== Mus musculus Cyb5r1, NADH-cytochrome b5 reductase 1 [Q9DB73] (entries 1 to 185 of 370) ==

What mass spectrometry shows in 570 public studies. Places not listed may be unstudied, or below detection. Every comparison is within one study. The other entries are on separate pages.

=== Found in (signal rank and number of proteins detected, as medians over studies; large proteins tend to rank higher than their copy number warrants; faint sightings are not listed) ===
splenic red pulp macrophages  #510 of 6400 (1 study)
muscle-tendon junction  #390 of 3400 (1 study)
skeletal muscle fibers  #290 of 1800 (1 study)
cancer-associated fibroblasts  #530 of 5500 (1 study)
quadriceps muscle  #410 of 3100 (3 studies, 340 to 770)
peritoneal macrophages  #620 of 6800 (1 study)
NSC-34 cells  #640 of 6300 (1 study)
lymph node fibroblastic reticular cells  #480 of 2800 (1 study)
C2C12 myotubes  #550 of 3700 (4 studies, 360 to 2000)
hepatoma cells  #860 of 8600 (1 study)
soleus muscle  #620 of 4200 (7 studies, 230 to 1000)
liver-recruited macrophages  #710 of 4600 (1 study)
triceps brachii muscle  #480 of 2000 (1 study)
dorsal root ganglion  #1000 of 7900 (3 studies, 920 to 1500)
cultured microglia  #960 of 7000 (1 study)
skeletal muscle  #670 of 3300 (15 studies, middle half 520 to 950)
tibialis anterior muscle  #530 of 2000 (3 studies, 500 to 630)
extensor digitorum longus muscle  #710 of 3400 (2 studies, 680 to 740)
forebrain  #1100 of 7600 (1 study)
diaphragm  #990 of 6100 (1 study)
gastrocnemius muscle  #720 of 3100 (6 studies, 260 to 1000)
brain endothelial cells  #850 of 4300 (5 studies, 640 to 1300)
calvarial osteoblasts  #1000 of 4800 (1 study)
Hoxb8-derived macrophages  #1000 of 5100 (2 studies, 650 to 1400)
mixed forebrain culture  #850 of 3300 (1 study)
KPK cells  #930 of 3700 (1 study)
thalamus  #1500 of 8800 (1 study)
left ventricle  #1100 of 4800 (5 studies, 1000 to 2000)
right ventricle  #1200 of 4900 (3 studies, 1100 to 1900)
heart infarct border zone  #910 of 2900 (1 study)
hypothalamus  #1300 of 6000 (7 studies, 460 to 1900)
primary myoblasts  #1200 of 5000 (2 studies, 1100 to 1300)
LM3 cells  #1300 of 5800 (1 study)
bone marrow-derived dendritic cells (Mus musculus with Murine coronavirus)  #880 of 2600 (1 study)
KP-1 cells  #1100 of 3600 (1 study)
pericytes  #1200 of 5000 (1 study)
J774A.1 cells  #1000 of 3200 (2 studies, 280 to 1700)
cultured hippocampal neurons  #1200 of 4400 (1 study)
embryonic fibroblasts  #1400 of 6400 (21 studies, middle half 930 to 1800)
cardiomyocytes  #760 of 1800 (3 studies, 690 to 1100)
B16 cells  #1400 of 5600 (1 study)
superior mesenteric artery  #900 of 2400 (1 study)
IMG microglial cells  #1600 of 7700 (2 studies, 1500 to 1800)
right atrium  #1400 of 5500 (2 studies, 990 to 1800)
cortex  #1200 of 4200 (3 studies, 1000 to 1700)
peritoneal mast cells  #1300 of 4700 (1 study)
primary neurons  #1800 of 9200 (1 study)
sciatic nerve  #1600 of 6700 (4 studies, 1400 to 2800)
immortalized bone marrow-derived macrophages  #1500 of 5700 (2 studies, 940 to 2000)
preosteoclasts  #1400 of 5600 (1 study)
muscle  #1200 of 3500 (2 studies, 1000 to 1300)
left atrium  #1400 of 5300 (2 studies, 1000 to 1800)
flexor digitorum brevis muscle  #800 of 1700 (1 study)
bone marrow-derived macrophages  #1400 of 5100 (11 studies, middle half 1300 to 1900)
small cell lung cancer cells  #1500 of 5700 (1 study)
peritoneal exudate cells  #1400 of 4700 (1 study)
gonadal white adipocytes  #1800 of 7600 (1 study)
testis  #1500 of 5200 (9 studies, middle half 1000 to 1600)
cerebral microvessels  #980 of 2300 (1 study)
kidney tubules  #1600 of 6100 (2 studies)
ventral tegmental area  #1200 of 3200 (1 study)
thoracic aorta  #1800 of 7900 (1 study)
brown adipose tissue  #1400 of 4500 (10 studies, middle half 1100 to 1700)
microglia  #1600 of 6000 (9 studies, middle half 1100 to 1700)
BMA3.1A7 cells  #1600 of 5500 (1 study)
spinal cord macrophages  #1900 of 8400 (1 study)
heart  #1300 of 3900 (29 studies, middle half 1100 to 1600)
tendon  #1300 of 3600 (1 study)
mesangial cells  #1300 of 3500 (1 study)
macrophages  #1600 of 5500 (2 studies, 1300 to 1800)
heart left ventricle  #1500 of 4600 (4 studies, 960 to 2000)
retina  #1300 of 3800 (12 studies, middle half 1100 to 1900)
dorsal root ganglion macrophages  #920 of 1900 (1 study)
glomerular endothelial cells  #1400 of 4000 (1 study)
glomeruli  #2100 of 9700 (1 study)
kidney glomerulus  #2000 of 8800 (1 study)
cerebellum  #1600 of 5500 (7 studies, 1200 to 2900)
skin fibroblasts  #1600 of 5400 (1 study)
hippocampal neurons  #1900 of 7300 (2 studies, 1600 to 2100)
rectus femoris muscle  #1100 of 2700 (1 study)
TtT/GF cells  #970 of 2000 (1 study)
podocytes  #1600 of 5500 (2 studies, 1400 to 1900)
gastric epithelial cells  #1500 of 4400 (1 study)
MEF cells  #1600 of 5100 (1 study)
visceral adipose tissue  #2100 of 8700 (1 study)
RAW264.7 cells  #1600 of 5100 (4 studies, 880 to 1900)
tenocytes  #1800 of 6200 (1 study)
pulmonary artery smooth muscle cells  #1100 of 2200 (1 study)
hippocampus  #1500 of 4400 (39 studies, middle half 1400 to 1900)
lung fibroblasts  #2000 of 7100 (1 study)
spinal cord  #1700 of 5300 (2 studies, 1500 to 1900)
Pfa1 embryonic fibroblasts  #1000 of 1900 (1 study)
immortalized macrophages  #1700 of 4900 (1 study)
brain  #1800 of 5800 (35 studies, middle half 1500 to 2500)
LLC cells  #1800 of 5500 (1 study)
nucleus accumbens  #1400 of 3600 (2 studies, 1100 to 1700)
N9 microglia  #1900 of 6300 (1 study)
cortical astrocytes  #1900 of 6500 (1 study)
circle of Willis  #1500 of 4000 (1 study)
Neuro-2a cells  #1700 of 5200 (4 studies, 330 to 3200)
pancreatic cancer organoids  #1700 of 5100 (1 study)
granulosa cells  #1400 of 3200 (1 study)
BV-2 cells  #1900 of 6200 (3 studies, 1400 to 3400)
striatum  #1900 of 6100 (6 studies, 1400 to 2200)
B16-F10 cells  #2100 of 7400 (1 study)
corpus callosum  #1800 of 5100 (2 studies, 1700 to 1800)
subcutaneous adipose tissue  #2400 of 8700 (1 study)
prefrontal cortex  #2000 of 6200 (3 studies, 1200 to 2500)
bone marrow-derived macrophages (Mus musculus with Mycobacterium avium)  #1200 of 2100 (1 study)
reprogrammed hepatocytes  #1600 of 3800 (1 study)
NCU10K cells  #1600 of 3600 (1 study)
epididymal white adipose tissue  #1900 of 5500 (4 studies, 1500 to 2800)
γδT17 cells  #2000 of 6100 (1 study)
mIMCD-3 cells  #1800 of 4700 (1 study)
CT26 cells  #1200 of 2100 (1 study)
muscle stem cells  #2100 of 5900 (2 studies, 2000 to 2100)
Y1 cells  #1600 of 3400 (1 study)
GT1-7 cells  #1700 of 3700 (1 study)
alveolar macrophages  #1700 of 4000 (1 study)
reticulocytes  #1400 of 2700 (1 study)
adipose tissue  #2200 of 6500 (1 study)
fibroblasts  #2200 of 6400 (2 studies, 1300 to 3100)
bone marrow-derived dendritic cells  #1500 of 2900 (2 studies, 930 to 2100)
lung  #2200 of 6000 (16 studies, middle half 1600 to 2800)
sperm  #1900 of 4600 (2 studies, 1700 to 2000)
olfactory bulb  #1700 of 3600 (3 studies, 900 to 1800)
Purkinje cells  #1500 of 2600 (1 study)
NIH-3T3 cells  #2100 of 5300 (6 studies, 760 to 3300)
3T3-L1 adipocytes  #1600 of 3000 (1 study)
CGR8 cells  #2300 of 6000 (1 study)
colon epithelium (Mus musculus with Citrobacter rodentium)  #2300 of 6300 (1 study)
cerebral cortex  #2400 of 6500 (10 studies, middle half 1900 to 3300)
pancreatic islets  #2600 of 7200 (4 studies, 2400 to 2900)
aorta  #2000 of 4400 (3 studies, 1300 to 2300)
RAW264.7 cells (Mus musculus with Streptococcus suis)  #1600 of 2800 (1 study)
pluripotent stem cells  #2600 of 7000 (1 study)
kidney  #2300 of 5500 (20 studies, middle half 1600 to 2700)
liver endothelial cells  #2000 of 4100 (1 study)
bEnd.3 cells  #2300 of 5300 (2 studies, 2000 to 2600)
C2C12 cells  #2400 of 6100 (2 studies, 2000 to 2900)
MutuDC cells  #2600 of 6400 (1 study)
pancreas  #2800 of 7400 (2 studies, 2700 to 2900)
small intestine epithelium  #2300 of 4900 (1 study)
gastruloids  #2300 of 5000 (1 study)
aortic root  #1600 of 2400 (1 study)
medial prefrontal cortex  #1600 of 2400 (1 study)
pancreatic cancer cells  #2800 of 7100 (1 study)
pancreatic epithelial cells  #2500 of 5400 (1 study)
osteoclasts  #2000 of 3400 (1 study)
hippocampal CA pyramidal cell layer  #2100 of 3800 (1 study)
small intestine  #2800 of 6900 (1 study)
spleen  #2900 of 7500 (9 studies, middle half 2200 to 3400)
embryonic stem cells  #2500 of 5200 (21 studies, middle half 2000 to 2900)
spermatogonia  #2600 of 5900 (2 studies, 2300 to 3000)
E0771 cells  #2700 of 6000 (1 study)
Hepa 1-6 cells  #2700 of 6100 (2 studies, 2600 to 2800)
colon epithelial cells  #2600 of 5800 (4 studies, 1800 to 3000)
neural retina  #2800 of 6200 (2 studies, 1300 to 4300)
lung tumor  #2500 of 5000 (2 studies, 1700 to 3200)
jejunum  #3100 of 7600 (2 studies, 2800 to 3400)
paw skin  #2900 of 6900 (2 studies, 2800 to 3100)
colon  #3100 of 7500 (5 studies, 1900 to 3200)
prostate  #2000 of 3100 (2 studies, 1900 to 2000)
lung neutrophils  #2300 of 4000 (2 studies, 2200 to 2400)
spinal cord neural stem cells  #2600 of 5400 (1 study)
hematopoietic progenitor cells  #2900 of 6600 (1 study)
glomerulus  #2600 of 5100 (4 studies, 2000 to 2900)
hippocampal graft (Homo sapiens with Mus musculus)  #3200 of 7600 (1 study)
stomach  #3300 of 7700 (3 studies, 3000 to 4000)
naive CD8+ T cells  #2500 of 4300 (1 study)
gonadal adipose tissue  #3000 of 6400 (1 study)
bone marrow neutrophils  #2500 of 4200 (1 study)
back skin  #2300 of 3600 (1 study)
CD4+ T cells  #3200 of 7200 (4 studies, 3000 to 4100)
alveolar type 2 cells  #2300 of 3700 (1 study)
Th2 cells  #3200 of 7200 (2 studies, 3000 to 3400)
forepaw  #2300 of 3500 (1 study)
Th17 cells  #3000 of 6000 (1 study)
intestinal epithelial cells  #3300 of 7300 (1 study)
MIN6 cells  #2900 of 5600 (2 studies, 1900 to 3900)
spermatocytes  #3200 of 7000 (1 study)
cortical neurons  #2900 of 5500 (7 studies, 1300 to 3300)
Pfa1 cells  #2500 of 4100 (1 study)
kidney medullary cells  #2500 of 4200 (1 study)
bone marrow  #3400 of 7600 (2 studies, 3300 to 3500)